Rattus norvegicus Map1lc3b – Microtubule-associated protein 1 light chain 3 beta [Q62625]

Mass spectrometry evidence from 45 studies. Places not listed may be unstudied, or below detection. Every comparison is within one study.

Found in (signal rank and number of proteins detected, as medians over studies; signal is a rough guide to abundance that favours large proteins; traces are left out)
* frontal cortex	rank 260 of 4800 (1 study)
* trigeminal ganglion	rank 330 of 4800 (1 study)
* cultured neuronal cells	rank 440 of 6300 (1 study)
* spinal cord	rank 390 of 4900 (3 studies, 100 to 1400)
* spinal dorsal horn	rank 510 of 1700 (1 study)
* testis	rank 880 of 4400 (2 studies, 620 to 1200)
* cerebellar white matter	rank 990 of 4900 (1 study)
* cerebellum molecular layer	rank 1000 of 5100 (1 study)
* hippocampus	rank 1100 of 5600 (5 studies, 200 to 1800)
* INS-1E cells	rank 1200 of 6300 (2 studies, 1000 to 1400)
* brain	rank 960 of 3400 (4 studies, 110 to 1700)
* glomerulus	rank 1400 of 6200 (1 study)
* oligodendrocyte precursor cells	rank 1100 of 3400 (1 study)
* atrial cardiomyocytes	rank 1300 of 4400 (1 study)
* visual cortex	rank 870 of 1900 (1 study)
* bone marrow mesenchymal stromal cells	rank 1900 of 7300 (1 study)
* lung	rank 1600 of 5100 (1 study)
* PC12 cells	rank 1400 of 3600 (3 studies, 520 to 2000)
* submandibular gland	rank 1700 of 4700 (1 study)
* cardiac fibroblasts	rank 1300 of 2800 (1 study)
* cardiomyocytes	rank 1600 of 4000 (3 studies, 1400 to 3100)
* prostate	rank 1600 of 3900 (1 study)
* kidney tubules	rank 2300 of 5900 (1 study)
* kidney	rank 2500 of 7300 (3 studies, 1400 to 3000)
* liver	rank 1800 of 3300 (3 studies, 1700 to 2100)
* heart left ventricle	rank 1700 of 2800 (1 study)
* INS-1 832/13 cells	rank 1800 of 3200 (1 study)
* skeletal muscle	rank 1900 of 3400 (1 study)
* heart	rank 2400 of 4400 (3 studies, 730 to 3300)
* INS-1 cells	rank 2700 of 5000 (1 study)
* astrocytes	rank 2300 of 3700 (1 study)
* neurointermediate lobe of pituitary	rank 3600 of 7000 (1 study)

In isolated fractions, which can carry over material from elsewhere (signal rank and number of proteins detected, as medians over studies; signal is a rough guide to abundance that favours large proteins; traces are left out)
* BxPC-3 cells, extracellular vesicles (Homo sapiens with Rattus norvegicus)	rank 180 of 960 (1 study)
* INS-1E cells, cytoplasm	rank 750 of 6800 (1 study)
* cultured neuronal cells, culture medium	rank 600 of 2900 (1 study)
* INS-1E cells, membranes	rank 1400 of 9300 (1 study)
* INS-1E cells, nucleus	rank 2100 of 9300 (1 study)

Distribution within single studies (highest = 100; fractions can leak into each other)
* testis 100, lung 61, skeletal muscle 42, kidney 32
* fractions of INS-1E cells: cytoplasm 100, whole 47, membranes 28, nucleus 24

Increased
* angiotumoroid (tumor cells plus microvascular fragments) vs microvascular fragment spheroid [angiotumoroids of primary rat breast tumor cells co-cultured with adipose-derived microvascular fragments in low-attachment culture vs spheroids of rat adipose-derived microvascular fragments grown in low-attachment culture]: 1.7x (n=4)
* ATG5 knockout vs wild type [rat PC12 cells (total cell lysate)]: 4.2x (n=3)

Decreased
* nanoceria vs untreated [rat H9c2 myoblast cells]: 1.6x (n=3)

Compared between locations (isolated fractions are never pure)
* brain vs liver [Rattus norvegicus]: quantified only in brain (n=3)
* membrane fraction vs total lysate [Rattus norvegicus INS-1E cells]: 2x lower (n=3)
* nucleus vs total lysate [Rattus norvegicus INS-1E cells]: 2.1x lower (n=3)
* lung vs kidney [Rattus norvegicus]: 1.7x higher (n=4)
* testis vs kidney [Rattus norvegicus]: 3.2x higher (n=4)